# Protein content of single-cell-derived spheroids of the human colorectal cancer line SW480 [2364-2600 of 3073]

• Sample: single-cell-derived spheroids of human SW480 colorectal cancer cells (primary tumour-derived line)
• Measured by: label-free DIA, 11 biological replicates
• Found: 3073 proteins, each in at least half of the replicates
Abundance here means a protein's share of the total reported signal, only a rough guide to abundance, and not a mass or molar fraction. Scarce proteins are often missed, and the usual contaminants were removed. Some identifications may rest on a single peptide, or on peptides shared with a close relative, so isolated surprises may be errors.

| gene | accession | name | share (ppm) |
| --- | --- | --- | --- |
| ERC1 | Q8IUD2 | ELKS/Rab6-interacting/CAST family member 1 | 23 |
| ARL1 | P40616 | ADP-ribosylation factor-like protein 1 | 23 |
| MDN1 | Q9NU22 | Midasin | 23 |
| HTRA2 | O43464 | Serine protease HTRA2, mitochondrial | 23 |
| POGLUT3 | Q7Z4H8 | Protein O-glucosyltransferase 3 | 23 |
| CD164 | Q04900 | Sialomucin core protein 24 | 22 |
| MED10 | Q9BTT4 | Mediator of RNA polymerase II transcription subunit 10 | 22 |
| DDX19A | Q9NUU7 | ATP-dependent RNA helicase DDX19A | 22 |
| UHRF1 | Q96T88 | E3 ubiquitin-protein ligase UHRF1 | 22 |
| LARP4B | Q92615 | La-related protein 4B | 22 |
| DCXR | Q7Z4W1 | L-xylulose reductase | 22 |
| GINS3 | Q9BRX5 | DNA replication complex GINS protein PSF3 | 22 |
| PRTFDC1 | Q9NRG1 | Phosphoribosyltransferase domain-containing protein 1 | 22 |
| LANCL1 | O43813 | Glutathione S-transferase LANCL1 | 22 |
| NDUFAB1 | O14561 | Acyl carrier protein, mitochondrial | 22 |
| MISP3 | Q96FF7 | Uncharacterized protein MISP3 | 22 |
| UBL4A | P11441 | Ubiquitin-like protein 4A | 22 |
| SCYL1 | Q96KG9 | N-terminal kinase-like protein | 22 |
| OGA | O60502 | Protein O-GlcNAcase | 22 |
| GSTM2 | P28161 | Glutathione S-transferase Mu 2 | 22 |
| CWC15 | Q9P013 | Spliceosome-associated protein CWC15 homolog | 22 |
| ECI2 | O75521 | Enoyl-CoA delta isomerase 2 | 22 |
| LSR | Q86X29 | Lipolysis-stimulated lipoprotein receptor | 22 |
| TIMM8B | Q9Y5J9 | Mitochondrial import inner membrane translocase subunit Tim8 B | 22 |
| TBL3 | Q12788 | Transducin beta-like protein 3 | 22 |
| NAXD | Q8IW45 | ATP-dependent (S)-NAD(P)H-hydrate dehydratase | 22 |
| VRK1 | Q99986 | Serine/threonine-protein kinase VRK1 | 22 |
| NAA40 | Q86UY6 | N-alpha-acetyltransferase 40 | 22 |
| SEC63 | Q9UGP8 | Translocation protein SEC63 homolog | 22 |
| HDAC1 | Q13547 | Histone deacetylase 1 | 22 |
| SCRIB | Q14160 | Protein scribble homolog | 22 |
| MRPS11 | P82912 | Small ribosomal subunit protein uS11m | 22 |
| MYO1E | Q12965 | Unconventional myosin-Ie | 22 |
| CASK | O14936 | Peripheral plasma membrane protein CASK | 22 |
| ASH2L | Q9UBL3 | Set1/Ash2 histone methyltransferase complex subunit ASH2 | 21 |
| PCCB | P05166 | Propionyl-CoA carboxylase beta chain, mitochondrial | 21 |
| SPINT1 | O43278 | Kunitz-type protease inhibitor 1 | 21 |
| M6PR | P20645 | Cation-dependent mannose-6-phosphate receptor | 21 |
| ZNF622 | Q969S3 | Cytoplasmic 60S subunit biogenesis factor ZNF622 | 21 |
| PAPSS1 | O43252 | Bifunctional 3'-phosphoadenosine 5'-phosphosulfate synthase 1 | 21 |
| TGOLN2 | O43493 | Trans-Golgi network integral membrane protein 2 | 21 |
| NRBF2 | Q96F24 | Nuclear receptor-binding factor 2 | 21 |
| GABPA | Q06546 | GA-binding protein alpha chain | 21 |
| ACSF3 | Q4G176 | Malonate--CoA ligase ACSF3, mitochondrial | 21 |
| BUD31 | P41223 | Protein BUD31 homolog | 21 |
| ESRP2 | Q9H6T0 | Epithelial splicing regulatory protein 2 | 21 |
| AMPD2 | Q01433 | AMP deaminase 2 | 21 |
| CPT2 | P23786 | Carnitine O-palmitoyltransferase 2, mitochondrial | 21 |
| RAB6C | Q9H0N0 | Ras-related protein Rab-6C | 21 |
| RAD23A | P54725 | UV excision repair protein RAD23 homolog A | 21 |
| SHMT1 | P34896 | Serine hydroxymethyltransferase, cytosolic | 21 |
| SEC61A1 | P61619 | Protein transport protein Sec61 subunit alpha isoform 1 | 21 |
| C4A | P0C0L4 | Complement C4-A | 21 |
| NRDC | O43847 | Nardilysin | 21 |
| RRP1B | Q14684 | Ribosomal RNA processing protein 1 homolog B | 21 |
| QRSL1 | Q9H0R6 | Glutamyl-tRNA(Gln) amidotransferase subunit A, mitochondrial | 21 |
| HSBP1 | O75506 | Heat shock factor-binding protein 1 | 21 |
| FAM169A | Q9Y6X4 | Soluble lamin-associated protein of 75 kDa | 21 |
| MAN2B1 | O00754 | Lysosomal alpha-mannosidase | 21 |
| KPNA4 | O00629 | Importin subunit alpha-3 | 21 |
| AARS2 | Q5JTZ9 | Alanine--tRNA ligase, mitochondrial | 21 |
| MRPL27 | Q9P0M9 | Large ribosomal subunit protein bL27m | 21 |
| YME1L1 | Q96TA2 | ATP-dependent zinc metalloprotease YME1L1 | 20 |
| ECD | O95905 | Protein ecdysoneless homolog | 20 |
| SYNE2 | Q8WXH0 | Nesprin-2 | 20 |
| SULT1A1 | P50225 | Sulfotransferase 1A1 | 20 |
| PURA | Q00577 | Transcriptional activator protein Pur-alpha | 20 |
| PUM3 | Q15397 | Pumilio homolog 3 | 20 |
| STX7 | O15400 | Syntaxin-7 | 20 |
| NRBP1 | Q9UHY1 | Nuclear receptor-binding protein | 20 |
| ARL2 | P36404 | ADP-ribosylation factor-like protein 2 | 20 |
| PRCP | P42785 | Lysosomal Pro-X carboxypeptidase | 20 |
| PCK2 | Q16822 | Phosphoenolpyruvate carboxykinase [GTP], mitochondrial | 20 |
| WDR75 | Q8IWA0 | WD repeat-containing protein 75 | 20 |
| SLC25A11 | Q02978 | Mitochondrial 2-oxoglutarate/malate carrier protein | 20 |
| PDZD11 | Q5EBL8 | PDZ domain-containing protein 11 | 20 |
| LYAR | Q9NX58 | Cell growth-regulating nucleolar protein | 20 |
| STX3 | Q13277 | Syntaxin-3 | 20 |
| SMPD4 | Q9NXE4 | Sphingomyelin phosphodiesterase 4 | 20 |
| WAPL | Q7Z5K2 | Wings apart-like protein homolog | 20 |
| SEPTIN8 | Q92599 | Septin-8 | 20 |
| HPDL | Q96IR7 | 4-hydroxyphenylpyruvate dioxygenase-like protein | 20 |
| MEMO1 | Q9Y316 | Protein MEMO1 | 20 |
| COX7B | P24311 | Cytochrome c oxidase subunit 7B, mitochondrial | 20 |
| SYMPK | Q92797 | Symplekin | 20 |
| PER3 | P56645 | Period circadian protein homolog 3 | 20 |
| GINS2 | Q9Y248 | DNA replication complex GINS protein PSF2 | 20 |
| TRADD | Q15628 | Tumor necrosis factor receptor type 1-associated DEATH domain protein | 20 |
| PPCS | Q9HAB8 | Phosphopantothenate--cysteine ligase | 19 |
| FKBP8 | Q14318 | Peptidyl-prolyl cis-trans isomerase FKBP8 | 19 |
| DNAJC3 | Q13217 | DnaJ homolog subfamily C member 3 | 19 |
| TATDN1 | Q6P1N9 | Deoxyribonuclease TATDN1 | 19 |
| UBE2G1 | P62253 | Ubiquitin-conjugating enzyme E2 G1 | 19 |
| KDM3B | Q7LBC6 | Lysine-specific demethylase 3B | 19 |
| DHPS | P49366 | Deoxyhypusine synthase | 19 |
| DHX36 | Q9H2U1 | ATP-dependent DNA/RNA helicase DHX36 | 19 |
| TXLNA | P40222 | Alpha-taxilin | 19 |
| LLGL2 | Q6P1M3 | LLGL scribble cell polarity complex component 2 | 19 |
| WDR3 | Q9UNX4 | WD repeat-containing protein 3 | 19 |
| POLR2M | Q6EEV4 | DNA-directed RNA polymerase II subunit GRINL1A, isoforms 4/5 | 19 |
| IGF2BP2 | Q9Y6M1 | Insulin-like growth factor 2 mRNA-binding protein 2 | 19 |
| ERAP1 | Q9NZ08 | Endoplasmic reticulum aminopeptidase 1 | 19 |
| ADD3 | Q9UEY8 | Gamma-adducin | 19 |
| GNS | P15586 | N-acetylglucosamine-6-sulfatase | 19 |
| MLLT11 | Q13015 | Protein AF1q | 19 |
| ANKS1B | Q7Z6G8 | Ankyrin repeat and sterile alpha motif domain-containing protein 1B | 19 |
| OGFR | Q9NZT2 | Opioid growth factor receptor | 19 |
| DCTN3 | O75935 | Dynactin subunit 3 | 19 |
| EIF4E2 | O60573 | Eukaryotic translation initiation factor 4E type 2 | 19 |
| INTS13 | Q9NVM9 | Integrator complex subunit 13 | 19 |
| IPO11 | Q9UI26 | Importin-11 | 19 |
| FAIM | Q9NVQ4 | Fas apoptotic inhibitory molecule 1 | 19 |
| UBE3A | Q05086 | Ubiquitin-protein ligase E3A | 19 |
| FAHD1 | Q6P587 | Oxaloacetate tautomerase FAHD1, mitochondrial | 19 |
| USH1C | Q9Y6N9 | Harmonin | 19 |
| GNG4 | P50150 | Guanine nucleotide-binding protein G(I)/G(S)/G(O) subunit gamma-4 | 19 |
| XPO7 | Q9UIA9 | Exportin-7 | 19 |
| NAPRT | Q6XQN6 | Nicotinate phosphoribosyltransferase | 18 |
| TIA1 | P31483 | Cytotoxic granule associated RNA binding protein TIA1 | 18 |
| NDUFS4 | O43181 | NADH dehydrogenase [ubiquinone] iron-sulfur protein 4, mitochondrial | 18 |
| TCAF1 | Q9Y4C2 | TRPM8 channel-associated factor 1 | 18 |
| CDK2 | P24941 | Cyclin-dependent kinase 2 | 18 |
| LAS1L | Q9Y4W2 | Ribosomal biogenesis protein LAS1L | 18 |
| ATP6V1F | Q16864 | V-type proton ATPase subunit F | 18 |
| YAP1 | P46937 | Transcriptional coactivator YAP1 | 18 |
| IMP3 | Q9NV31 | U3 small nucleolar ribonucleoprotein protein IMP3 | 18 |
| TRIP13 | Q15645 | Pachytene checkpoint protein 2 homolog | 18 |
| GNL1 | P36915 | Guanine nucleotide-binding protein-like 1 | 18 |
| ALDH4A1 | P30038 | Delta-1-pyrroline-5-carboxylate dehydrogenase, mitochondrial | 18 |
| XRCC4 | Q13426 | DNA repair protein XRCC4 | 18 |
| FAF1 | Q9UNN5 | FAS-associated factor 1 | 18 |
| BCKDHB | P21953 | 2-oxoisovalerate dehydrogenase subunit beta, mitochondrial | 18 |
| PEX14 | O75381 | Peroxisomal membrane protein PEX14 | 18 |
| ZNF598 | Q86UK7 | E3 ubiquitin-protein ligase ZNF598 | 18 |
| ABCB7 | O75027 | Iron-sulfur clusters transporter ABCB7, mitochondrial | 18 |
| ARPP19 | P56211 | cAMP-regulated phosphoprotein 19 | 18 |
| RHOT2 | Q8IXI1 | Mitochondrial Rho GTPase 2 | 18 |
| TJP1 | Q07157 | Tight junction protein 1 | 18 |
| CFAP298 | P57076 | Cilia- and flagella-associated protein 298 | 18 |
| AP2A2 | O94973 | AP-2 complex subunit alpha-2 | 18 |
| GSK3B | P49841 | Glycogen synthase kinase-3 beta | 18 |
| PRORP | O15091 | Mitochondrial ribonuclease P catalytic subunit | 18 |
| ATP2B1 | P20020 | Plasma membrane calcium-transporting ATPase 1 | 18 |
| NT5C2 | P49902 | Cytosolic purine 5'-nucleotidase | 18 |
| GOLIM4 | O00461 | Golgi integral membrane protein 4 | 18 |
| NOL11 | Q9H8H0 | Nucleolar protein 11 | 18 |
| FNTA | P49354 | Protein farnesyltransferase/geranylgeranyltransferase type-1 subunit alpha | 18 |
| CUL5 | Q93034 | Cullin-5 | 17 |
| MXRA7 | P84157 | Matrix-remodeling-associated protein 7 | 17 |
| PPP4R1 | Q8TF05 | Serine/threonine-protein phosphatase 4 regulatory subunit 1 | 17 |
| SPTBN2 | O15020 | Spectrin beta chain, non-erythrocytic 2 | 17 |
| DHX38 | Q92620 | Pre-mRNA-splicing factor ATP-dependent RNA helicase PRP16 | 17 |
| NAA15 | Q9BXJ9 | N-alpha-acetyltransferase 15, NatA auxiliary subunit | 17 |
| ETNK1 | Q9HBU6 | Ethanolamine kinase 1 | 17 |
| CHMP4A | Q9BY43 | Charged multivesicular body protein 4a | 17 |
| SERPINF1 | P36955 | Pigment epithelium-derived factor | 17 |
| HMG20A | Q9NP66 | High mobility group protein 20A | 17 |
| SPAG7 | O75391 | Sperm-associated antigen 7 | 17 |
| TRIP12 | Q14669 | E3 ubiquitin-protein ligase TRIP12 | 17 |
| RBMX2 | Q9Y388 | RNA-binding motif protein, X-linked 2 | 17 |
| MAPRE2 | Q15555 | Microtubule-associated protein RP/EB family member 2 | 17 |
| NAA25 | Q14CX7 | N-alpha-acetyltransferase 25, NatB auxiliary subunit | 17 |
| EI24 | O14681 | Etoposide-induced protein 2.4 homolog | 17 |
| SUMO3 | P55854 | Small ubiquitin-related modifier 3 | 17 |
| PIGK | Q92643 | GPI-anchor transamidase | 17 |
| XAB2 | Q9HCS7 | Pre-mRNA-splicing factor SYF1 | 17 |
| MFSD10 | Q14728 | Major facilitator superfamily domain-containing protein 10 | 17 |
| EXOC4 | Q96A65 | Exocyst complex component 4 | 17 |
| RPP30 | P78346 | Ribonuclease P protein subunit p30 | 17 |
| TBCD | Q9BTW9 | Tubulin-specific chaperone D | 17 |
| CDH13 | P55290 | Cadherin-13 | 17 |
| ASL | P04424 | Argininosuccinate lyase | 17 |
| MALT1 | Q9UDY8 | Mucosa-associated lymphoid tissue lymphoma translocation protein 1 | 17 |
| GRIPAP1 | Q4V328 | GRIP1-associated protein 1 | 17 |
| EMC7 | Q9NPA0 | Endoplasmic reticulum membrane protein complex subunit 7 | 17 |
| HS1BP3 | Q53T59 | HCLS1-binding protein 3 | 17 |
| ATP6V1H | Q9UI12 | V-type proton ATPase subunit H | 17 |
| LAMTOR2 | Q9Y2Q5 | Ragulator complex protein LAMTOR2 | 17 |
| SIGMAR1 | Q99720 | Sigma non-opioid intracellular receptor 1 | 17 |
| PUS7 | Q96PZ0 | Pseudouridylate synthase 7 homolog | 17 |
| CGGBP1 | Q9UFW8 | CGG triplet repeat-binding protein 1 | 17 |
| PDIA5 | Q14554 | Protein disulfide-isomerase A5 | 17 |
| AKAP8 | O43823 | A-kinase anchor protein 8 | 17 |
| PAM | P19021 | Peptidyl-glycine alpha-amidating monooxygenase | 17 |
| TM9SF4 | Q92544 | Transmembrane 9 superfamily member 4 | 17 |
| UBAC2 | Q8NBM4 | Ubiquitin-associated domain-containing protein 2 | 17 |
| TBC1D5 | Q92609 | TBC1 domain family member 5 | 17 |
| ARFIP2 | P53365 | Arfaptin-2 | 16 |
| CERT1 | Q9Y5P4 | Ceramide transfer protein | 16 |
| GNA13 | Q14344 | Guanine nucleotide-binding protein subunit alpha-13 | 16 |
| GMIP | Q9P107 | GEM-interacting protein | 16 |
| MAIP1 | Q8WWC4 | m-AAA protease-interacting protein 1, mitochondrial | 16 |
| FAM120A | Q9NZB2 | Constitutive coactivator of PPAR-gamma-like protein 1 | 16 |
| TERF2 | Q15554 | Telomeric repeat-binding factor 2 | 16 |
| TRNT1 | Q96Q11 | CCA tRNA nucleotidyltransferase 1, mitochondrial | 16 |
| BAZ1B | Q9UIG0 | Tyrosine-protein kinase BAZ1B | 16 |
| COMMD4 | Q9H0A8 | COMM domain-containing protein 4 | 16 |
| CFAP20 | Q9Y6A4 | Cilia- and flagella-associated protein 20 | 16 |
| TP53 | P04637 | Cellular tumor antigen p53 | 16 |
| SMARCA4 | P51532 | SWI/SNF-related matrix-associated actin-dependent regulator of chromatin subfamily A member 4 | 16 |
| GIPC1 | O14908 | PDZ domain-containing protein GIPC1 | 16 |
| RAB3GAP2 | Q9H2M9 | Rab3 GTPase-activating protein non-catalytic subunit | 16 |
| SLC38A2 | Q96QD8 | Sodium-coupled neutral amino acid symporter 2 | 16 |
| CPSF1 | Q10570 | Cleavage and polyadenylation specificity factor subunit 1 | 16 |
| SNTB1 | Q13884 | Beta-1-syntrophin | 16 |
| GTF2F1 | P35269 | General transcription factor IIF subunit 1 | 16 |
| CLIC4 | Q9Y696 | Chloride intracellular channel protein 4 | 16 |
| BABAM2 | Q9NXR7 | BRISC and BRCA1-A complex member 2 | 16 |
| GOPC | Q9HD26 | Golgi-associated PDZ and coiled-coil motif-containing protein | 16 |
| METTL1 | Q9UBP6 | tRNA (guanine-N(7)-)-methyltransferase | 16 |
| RNF20 | Q5VTR2 | E3 ubiquitin-protein ligase BRE1A | 16 |
| CPSF2 | Q9P2I0 | Cleavage and polyadenylation specificity factor subunit 2 | 16 |
| RCL1 | Q9Y2P8 | RNA 3'-terminal phosphate cyclase-like protein | 16 |
| NUCB1 | Q02818 | Nucleobindin-1 | 16 |
| SCAMP3 | O14828 | Secretory carrier-associated membrane protein 3 | 16 |
| CLP1 | Q92989 | Polyribonucleotide 5'-hydroxyl-kinase Clp1 | 16 |
| ACTR1B | P42025 | Beta-centractin | 16 |
| CDKN2AIPNL | Q96HQ2 | CDKN2AIP N-terminal-like protein | 16 |
| AP3M1 | Q9Y2T2 | AP-3 complex subunit mu-1 | 16 |
| COPS7B | Q9H9Q2 | COP9 signalosome complex subunit 7b | 16 |
| RABGGTA | Q92696 | Geranylgeranyl transferase type-2 subunit alpha | 16 |
| LTV1 | Q96GA3 | Protein LTV1 homolog | 16 |
| ABCF3 | Q9NUQ8 | ATP-binding cassette sub-family F member 3 | 16 |
| ADIRF | Q15847 | Adipogenesis regulatory factor | 16 |
| NHLRC2 | Q8NBF2 | NHL repeat-containing protein 2 | 16 |
| FERMT1 | Q9BQL6 | Fermitin family homolog 1 | 16 |
| LSM4 | Q9Y4Z0 | U6 snRNA-associated Sm-like protein LSm4 | 16 |
| GCA | P28676 | Grancalcin | 16 |
| SMNDC1 | O75940 | Survival of motor neuron-related-splicing factor 30 | 16 |
| LPCAT1 | Q8NF37 | Lysophosphatidylcholine acyltransferase 1 | 15 |
| NUP54 | Q7Z3B4 | Nucleoporin p54 | 15 |
| MINPP1 | Q9UNW1 | Multiple inositol polyphosphate phosphatase 1 | 15 |
| EVPL | Q92817 | Envoplakin | 15 |
| REEP6 | Q96HR9 | Receptor expression-enhancing protein 6 | 15 |
| ESF1 | Q9H501 | ESF1 homolog | 15 |
| VTI1B | Q9UEU0 | Vesicle transport through interaction with t-SNAREs homolog 1B | 15 |
| GOLM1 | Q8NBJ4 | Golgi membrane protein 1 | 15 |